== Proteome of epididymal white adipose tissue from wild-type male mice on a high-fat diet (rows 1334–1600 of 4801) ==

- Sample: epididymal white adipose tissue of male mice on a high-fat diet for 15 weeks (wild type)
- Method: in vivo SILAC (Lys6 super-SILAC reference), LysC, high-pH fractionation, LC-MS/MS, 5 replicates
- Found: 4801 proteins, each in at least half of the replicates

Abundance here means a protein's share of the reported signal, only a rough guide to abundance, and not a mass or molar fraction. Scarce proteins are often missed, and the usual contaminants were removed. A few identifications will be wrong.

1334. Clec3b Tetranectin — 63 ppm
1335. Serpind1 Heparin cofactor 2 — 63 ppm
1336. Adrm1 Proteasomal ubiquitin receptor ADRM1 — 63 ppm
1337. Rbmxl1 RNA binding motif protein, X-linked-like-1 — 63 ppm
1338. Vps26b Vacuolar protein sorting-associated protein 26B — 63 ppm
1339. Srm Spermidine synthase — 63 ppm
1340. Ndufb1 NADH dehydrogenase [ubiquinone] 1 beta subcomplex subunit 1 — 63 ppm
1341. Ddx21 Nucleolar RNA helicase 2 — 62 ppm
1342. Lamtor5 Ragulator complex protein LAMTOR5 — 62 ppm
1343. Tmed2 Transmembrane emp24 domain-containing protein 2 — 62 ppm
1344. Prpf19 Pre-mRNA-processing factor 19 — 62 ppm
1345. Acss3 Acyl-CoA synthetase short-chain family member 3, mitochondrial — 62 ppm
1346. Psmd13 26S proteasome non-ATPase regulatory subunit 13 — 62 ppm
1347. Optn Optineurin — 62 ppm
1348. Nedd8 Ubiquitin-like protein NEDD8 — 62 ppm
1349. P01800 Ig heavy chain V-III region T957 — 62 ppm
1350. Mesd LRP chaperone MESD — 62 ppm
1351. Chmp5 Charged multivesicular body protein 5 — 62 ppm
1352. Pdcd5 Programmed cell death protein 5 — 62 ppm
1353. Psmd4 26S proteasome non-ATPase regulatory subunit 4 — 62 ppm
1354. Prmt1 Protein arginine N-methyltransferase 1 — 62 ppm
1355. Srrt Serrate RNA effector molecule homolog — 61 ppm
1356. Mtch2 Mitochondrial carrier homolog 2 — 61 ppm
1357. Akr1e2 1,5-anhydro-D-fructose reductase — 61 ppm
1358. Echdc3 Enoyl-CoA hydratase domain-containing protein 3, mitochondrial — 61 ppm
1359. Lima1 LIM domain and actin-binding protein 1 — 61 ppm
1360. Add1 Alpha-adducin — 61 ppm
1361. Ptgr1 Prostaglandin reductase 1 — 61 ppm
1362. Sf3a1 Splicing factor 3A subunit 1 — 61 ppm
1363. Gamt Guanidinoacetate N-methyltransferase — 61 ppm
1364. Cryab Alpha-crystallin B chain — 60 ppm
1365. Sh3glb2 Endophilin-B2 — 60 ppm
1366. Hnrnpdl Heterogeneous nuclear ribonucleoprotein D-like — 60 ppm
1367. Tgfbi Transforming growth factor-beta-induced protein ig-h3 — 60 ppm
1368. Rbp7 Retinoid-binding protein 7 — 60 ppm
1369. Smarcc2 SWI/SNF complex subunit SMARCC2 — 60 ppm
1370. Ndufa3 NADH dehydrogenase [ubiquinone] 1 alpha subcomplex subunit 3 — 60 ppm
1371. Cfi Complement factor I — 60 ppm
1372. Uchl3/Uchl4 Ubiquitin carboxyl-terminal hydrolase isozyme L3 — 60 ppm
1373. Cma1 Chymase — 60 ppm
1374. Pfdn6 Prefoldin subunit 6 — 60 ppm
1375. Ewsr1 RNA-binding protein EWS — 60 ppm
1376. Sec13 Protein SEC13 homolog — 60 ppm
1377. Mrpl44 Large ribosomal subunit protein mL44 — 59 ppm
1378. Snap23 Synaptosomal-associated protein 23 — 59 ppm
1379. Eif3g Eukaryotic translation initiation factor 3 subunit G — 59 ppm
1380. Gsta4 Glutathione S-transferase A4 — 59 ppm
1381. Phlda3 Pleckstrin homology-like domain family A member 3 — 59 ppm
1382. Sult1a1 Sulfotransferase 1A1 — 59 ppm
1383. Micos10 MICOS complex subunit Mic10 — 59 ppm
1384. Sec23a Protein transport protein Sec23A — 59 ppm
1385. Mfge8 Lactadherin — 59 ppm
1386. Metap2 Methionine aminopeptidase 2 — 59 ppm
1387. Ahsa1 Activator of 90 kDa heat shock protein ATPase homolog 1 — 59 ppm
1388. Stk24 Serine/threonine-protein kinase 24 — 59 ppm
1389. Ubqln1 Ubiquilin-1 — 58 ppm
1390. Ndufa9 NADH dehydrogenase [ubiquinone] 1 alpha subcomplex subunit 9, mitochondrial — 58 ppm
1391. Esyt2 Extended synaptotagmin-2 — 58 ppm
1392. Gorasp2 Golgi reassembly-stacking protein 2 — 58 ppm
1393. Syk Tyrosine-protein kinase SYK — 58 ppm
1394. Epn1 Epsin-1 — 58 ppm
1395. Rab2a Ras-related protein Rab-2A — 58 ppm
1396. Dhx15 ATP-dependent RNA helicase DHX15 — 58 ppm
1397. Gnpda1 Glucosamine-6-phosphate deaminase 1 — 58 ppm
1398. Ifi211 Interferon-activable protein 211 — 58 ppm
1399. Hspa4l Heat shock 70 kDa protein 4L — 58 ppm
1400. Col12a1 Collagen alpha-1(XII) chain — 58 ppm
1401. Tsc22d3 TSC22 domain family protein 3 — 58 ppm
1402. Cox17 Cytochrome c oxidase copper chaperone — 58 ppm
1403. Smap Small acidic protein — 58 ppm
1404. Chmp2a Charged multivesicular body protein 2a — 58 ppm
1405. Abcd2 ATP-binding cassette sub-family D member 2 — 58 ppm
1406. Ddx17 Probable ATP-dependent RNA helicase DDX17 — 58 ppm
1407. C5 Complement C5 — 58 ppm
1408. Ktn1 Kinectin — 58 ppm
1409. Aimp1 Aminoacyl tRNA synthase complex-interacting multifunctional protein 1 — 58 ppm
1410. Tfam Transcription factor A, mitochondrial — 57 ppm
1411. Abhd14b Putative protein-lysine deacylase ABHD14B — 57 ppm
1412. Mycbp c-Myc-binding protein — 57 ppm
1413. Cul5 Cullin-5 — 57 ppm
1414. Clec10a C-type lectin domain family 10 member A — 57 ppm
1415. Ucp1 Mitochondrial brown fat uncoupling protein 1 — 57 ppm
1416. Phldb1 Pleckstrin homology-like domain family B member 1 — 57 ppm
1417. Pgp Glycerol-3-phosphate phosphatase — 57 ppm
1418. Atp6v1f V-type proton ATPase subunit F — 57 ppm
1419. Actr1b Beta-centractin — 56 ppm
1420. Pcyt2 Ethanolamine-phosphate cytidylyltransferase — 56 ppm
1421. Arpc4 Actin-related protein 2/3 complex subunit 4 — 56 ppm
1422. Rangap1 Ran GTPase-activating protein 1 — 56 ppm
1423. Cab39 Calcium-binding protein 39 — 56 ppm
1424. Lman2 Vesicular integral-membrane protein VIP36 — 56 ppm
1425. Ass1 Argininosuccinate synthase — 56 ppm
1426. Abcf1 ATP-binding cassette sub-family F member 1 — 56 ppm
1427. Snrnp200 U5 small nuclear ribonucleoprotein 200 kDa helicase — 56 ppm
1428. Cryzl2 Quinone oxidoreductase-like protein 2 — 55 ppm
1429. Asah1 Acid ceramidase — 55 ppm
1430. Cobll1 Cordon-bleu protein-like 1 — 55 ppm
1431. Atp5mf ATP synthase F(0) complex subunit f, mitochondrial — 55 ppm, seen in 4 of 5
1432. Naa10/Naa11 N-alpha-acetyltransferase 10 — 55 ppm
1433. Prkaa1 5'-AMP-activated protein kinase catalytic subunit alpha-1 — 55 ppm
1434. Erc1 ELKS/Rab6-interacting/CAST family member 1 — 55 ppm
1435. Ube2m NEDD8-conjugating enzyme Ubc12 — 55 ppm
1436. Adissp Adipose-secreted signaling protein — 55 ppm
1437. Gstt1 Glutathione S-transferase theta-1 — 55 ppm
1438. Palld Palladin — 55 ppm
1439. Septin10 Septin-10 — 55 ppm
1440. Asrgl1 Isoaspartyl peptidase/L-asparaginase — 55 ppm
1441. Sec23ip SEC23-interacting protein — 54 ppm
1442. Srp68 Signal recognition particle subunit SRP68 — 54 ppm
1443. Pgm2 Phosphopentomutase — 54 ppm
1444. G3bp2 Ras GTPase-activating protein-binding protein 2 — 54 ppm
1445. Ca5b Carbonic anhydrase 5B, mitochondrial — 54 ppm
1446. Uap1 UDP-N-acetylhexosamine pyrophosphorylase — 54 ppm
1447. Parp1 Poly [ADP-ribose] polymerase 1 — 54 ppm
1448. Cdh13 Cadherin-13 — 54 ppm
1449. Lgmn Legumain — 54 ppm
1450. Dglucy D-glutamate cyclase, mitochondrial — 54 ppm
1451. Mvk Mevalonate kinase — 54 ppm
1452. Purb Transcriptional regulator protein Pur-beta — 54 ppm
1453. Epb41l1 Band 4.1-like protein 1 — 54 ppm
1454. Ndrg1 Protein NDRG1 — 53 ppm
1455. Fabp3 Fatty acid-binding protein, heart — 53 ppm
1456. Hcfc1 Host cell factor 1 — 53 ppm
1457. Pmpca Mitochondrial-processing peptidase subunit alpha — 53 ppm
1458. Bola3 BolA-like protein 3 — 53 ppm
1459. Cd2ap CD2-associated protein — 53 ppm
1460. Cops5 COP9 signalosome complex subunit 5 — 53 ppm
1461. Flot1 Flotillin-1 — 53 ppm
1462. Naga Alpha-N-acetylgalactosaminidase — 53 ppm
1463. Myh14 Myosin-14 — 53 ppm
1464. Supt16h FACT complex subunit SPT16 — 53 ppm
1465. Ppp1r12b Protein phosphatase 1 regulatory subunit 12B — 53 ppm
1466. Azgp1 Zinc-alpha-2-glycoprotein — 53 ppm
1467. Prkar2a cAMP-dependent protein kinase type II-alpha regulatory subunit — 53 ppm
1468. Abcd3 ATP-binding cassette sub-family D member 3 — 53 ppm
1469. Mat2b Methionine adenosyltransferase 2 subunit beta — 52 ppm
1470. Atxn2l Ataxin-2-like protein — 52 ppm
1471. Asl Argininosuccinate lyase — 52 ppm
1472. Niban1 Protein Niban 1 — 52 ppm
1473. Grhpr Glyoxylate reductase/hydroxypyruvate reductase — 52 ppm
1474. Glg1 Golgi apparatus protein 1 — 52 ppm
1475. Vps4b Vacuolar protein sorting-associated protein 4B — 52 ppm
1476. Wnk1 Serine/threonine-protein kinase WNK1 — 52 ppm
1477. Klkb1 Plasma kallikrein — 52 ppm
1478. Cbx1 Chromobox protein homolog 1 — 52 ppm
1479. Slc25a24 Mitochondrial adenyl nucleotide antiporter SLC25A24 — 52 ppm
1480. Cluh Clustered mitochondria protein homolog — 52 ppm
1481. Mtdh Protein LYRIC — 52 ppm
1482. Eef1e1 Eukaryotic translation elongation factor 1 epsilon-1 — 52 ppm
1483. Mapk3 Mitogen-activated protein kinase 3 — 52 ppm
1484. Nherf1 Na(+)/H(+) exchange regulatory cofactor NHE-RF1 — 52 ppm
1485. Xpnpep1 Xaa-Pro aminopeptidase 1 — 52 ppm
1486. Pex14 Peroxisomal membrane protein PEX14 — 52 ppm
1487. Rbm8a RNA-binding protein 8A — 51 ppm
1488. Thop1 Thimet oligopeptidase — 51 ppm
1489. Osbp Oxysterol-binding protein 1 — 51 ppm
1490. Denr Density-regulated protein — 51 ppm
1491. Ahcyl2 Putative adenosylhomocysteinase 3 — 51 ppm
1492. Nars1 Asparagine--tRNA ligase, cytoplasmic — 51 ppm
1493. Septin4 Septin-4 — 51 ppm
1494. Vasp Vasodilator-stimulated phosphoprotein — 51 ppm
1495. Tapbp Tapasin — 51 ppm
1496. Luc7l2 Putative RNA-binding protein Luc7-like 2 — 51 ppm
1497. Pcbd2 Pterin-4-alpha-carbinolamine dehydratase 2 — 51 ppm
1498. Cdv3 Protein CDV3 — 51 ppm
1499. Hip1 Huntingtin-interacting protein 1 — 51 ppm
1500. Gmps GMP synthase [glutamine-hydrolyzing] — 51 ppm
1501. Rmdn3 Regulator of microtubule dynamics protein 3 — 51 ppm
1502. Sh3kbp1 SH3 domain-containing kinase-binding protein 1 — 51 ppm
1503. Klc1 Kinesin light chain 1 — 51 ppm
1504. Ranbp2 E3 SUMO-protein ligase RanBP2 — 51 ppm
1505. Itga1 Integrin alpha-1 — 51 ppm
1506. Dync1li2 Cytoplasmic dynein 1 light intermediate chain 2 — 50 ppm
1507. Chdh Choline dehydrogenase, mitochondrial — 50 ppm
1508. Rab14 Ras-related protein Rab-14 — 50 ppm
1509. Tax1bp3 Tax1-binding protein 3 — 50 ppm
1510. Coq9 Ubiquinone biosynthesis protein COQ9, mitochondrial — 50 ppm
1511. Eif2a Eukaryotic translation initiation factor 2A — 50 ppm
1512. Fundc2 FUN14 domain-containing protein 2 — 50 ppm
1513. Cps1 Carbamoyl-phosphate synthase [ammonia], mitochondrial — 50 ppm
1514. Ap1m1 AP-1 complex subunit mu-1 — 50 ppm
1515. Glrx5 Glutaredoxin-related protein 5, mitochondrial — 50 ppm
1516. Svs6 Seminal vesicle secretory protein 6 — 50 ppm
1517. Thumpd1 THUMP domain-containing protein 1 — 50 ppm
1518. Alad Delta-aminolevulinic acid dehydratase — 50 ppm
1519. Got1 Aspartate aminotransferase, cytoplasmic — 50 ppm
1520. Fkbp7 Peptidyl-prolyl cis-trans isomerase FKBP7 — 50 ppm
1521. Casq1 Calsequestrin-1 — 50 ppm
1522. Naa50 N-alpha-acetyltransferase 50 — 50 ppm
1523. H3-3a/H3-5 Histone H3.3 — 50 ppm
1524. Tst Thiosulfate sulfurtransferase — 49 ppm
1525. Cnn3 Calponin-3 — 49 ppm
1526. Mcts1/Mcts2 Malignant T-cell-amplified sequence 1 — 49 ppm
1527. Hnrnpll Heterogeneous nuclear ribonucleoprotein L-like — 49 ppm
1528. Psmd14 26S proteasome non-ATPase regulatory subunit 14 — 49 ppm
1529. Ppfibp1 Liprin-beta-1 — 49 ppm
1530. Fkbp8 Peptidyl-prolyl cis-trans isomerase FKBP8 — 49 ppm
1531. Swap70 Switch-associated protein 70 — 48 ppm
1532. Sf3b3 Splicing factor 3B subunit 3 — 48 ppm
1533. Apoa2 Apolipoprotein A-II — 48 ppm
1534. Capn1 Calpain-1 catalytic subunit — 48 ppm
1535. Mink1 Misshapen-like kinase 1 — 48 ppm
1536. Pfdn2 Prefoldin subunit 2 — 48 ppm
1537. Arhgap17 Rho GTPase-activating protein 17 — 48 ppm
1538. Tubb6 Tubulin beta-6 chain — 48 ppm
1539. Lamtor3 Ragulator complex protein LAMTOR3 — 48 ppm
1540. Rps26 Small ribosomal subunit protein eS26 — 48 ppm
1541. Fmo2 Dimethylaniline monooxygenase [N-oxide-forming] 2 — 48 ppm
1542. Tsn Translin — 48 ppm
1543. Galm Galactose mutarotase — 48 ppm
1544. Thy1 Thy-1 membrane glycoprotein — 47 ppm
1545. Cct6b T-complex protein 1 subunit zeta-2 — 47 ppm
1546. Tm9sf3 Transmembrane 9 superfamily member 3 — 47 ppm
1547. Bclaf1 Bcl-2-associated transcription factor 1 — 47 ppm
1548. Niban2 Protein Niban 2 — 47 ppm
1549. Dpm1 Dolichol-phosphate mannosyltransferase subunit 1 — 47 ppm
1550. Acbd3 Golgi resident protein GCP60 — 47 ppm
1551. Agk Acylglycerol kinase, mitochondrial — 47 ppm
1552. Ddx6 Probable ATP-dependent RNA helicase DDX6 — 47 ppm
1553. Pdk2 [Pyruvate dehydrogenase (acetyl-transferring)] kinase isozyme 2, mitochondrial — 47 ppm
1554. Rigi Antiviral innate immune response receptor RIG-I — 47 ppm
1555. Prrc2c Protein PRRC2C — 47 ppm
1556. Mapre2 Microtubule-associated protein RP/EB family member 2 — 47 ppm
1557. Puf60 Poly(U)-binding-splicing factor PUF60 — 47 ppm
1558. Ndufa11 NADH dehydrogenase [ubiquinone] 1 alpha subcomplex subunit 11 — 47 ppm
1559. Atp6v1h V-type proton ATPase subunit H — 46 ppm
1560. Eps15l1 Epidermal growth factor receptor substrate 15-like 1 — 46 ppm
1561. Upf1 Regulator of nonsense transcripts 1 — 46 ppm
1562. Lars1 Leucine--tRNA ligase, cytoplasmic — 46 ppm
1563. Ltf Lactotransferrin — 46 ppm
1564. Ugt1a7 UDP-glucuronosyltransferase 1A7 — 46 ppm
1565. Fau Ubiquitin-like FUBI-ribosomal protein eS30 fusion protein — 46 ppm, seen in 4 of 5
1566. Sec22b Vesicle-trafficking protein SEC22b — 46 ppm
1567. Adss2 Adenylosuccinate synthetase isozyme 2 — 46 ppm
1568. Myl9 Myosin regulatory light polypeptide 9 — 46 ppm
1569. Saa4 Serum amyloid A-4 protein — 45 ppm
1570. Adsl Adenylosuccinate lyase — 45 ppm
1571. Nop58 Nucleolar protein 58 — 45 ppm
1572. C9 Complement component C9 — 45 ppm
1573. Tbl2 Transducin beta-like protein 2 — 45 ppm
1574. Exoc4 Exocyst complex component 4 — 45 ppm
1575. Cst3 Cystatin-C — 45 ppm
1576. Cuta Protein CutA — 45 ppm
1577. Gfus GDP-L-fucose synthase — 45 ppm
1578. Myo1e Unconventional myosin-Ie — 45 ppm
1579. Lyz2 Lysozyme C-2 — 45 ppm
1580. Dpep1 Dipeptidase 1 — 45 ppm
1581. Arfgap3 ADP-ribosylation factor GTPase-activating protein 3 — 44 ppm
1582. Csnk2a1 Casein kinase II subunit alpha — 44 ppm
1583. Fdps Farnesyl pyrophosphate synthase — 44 ppm
1584. Tsfm Elongation factor Ts, mitochondrial — 44 ppm
1585. Mpc2 Mitochondrial pyruvate carrier 2 — 44 ppm
1586. Diaph1 Protein diaphanous homolog 1 — 44 ppm
1587. Pecam1 Platelet endothelial cell adhesion molecule — 44 ppm
1588. Ssr1 Translocon-associated protein subunit alpha — 44 ppm
1589. Lsm12 Protein LSM12 — 44 ppm
1590. Tor1b Torsin-1B — 44 ppm
1591. Stat3 Signal transducer and activator of transcription 3 — 44 ppm
1592. Coro7 Coronin-7 — 44 ppm
1593. Tjp2 Tight junction protein 2 — 44 ppm
1594. Rab5b Ras-related protein Rab-5B — 44 ppm
1595. Cpne3 Copine-3 — 44 ppm
1596. Papss2 Bifunctional 3'-phosphoadenosine 5'-phosphosulfate synthase 2 — 44 ppm
1597. Gstm5 Glutathione S-transferase Mu 5 — 44 ppm
1598. Ndufaf2 NADH dehydrogenase [ubiquinone] 1 alpha subcomplex assembly factor 2 — 44 ppm
1599. Acot7 Cytosolic acyl coenzyme A thioester hydrolase — 44 ppm
1600. Abi1 Abl interactor 1 — 44 ppm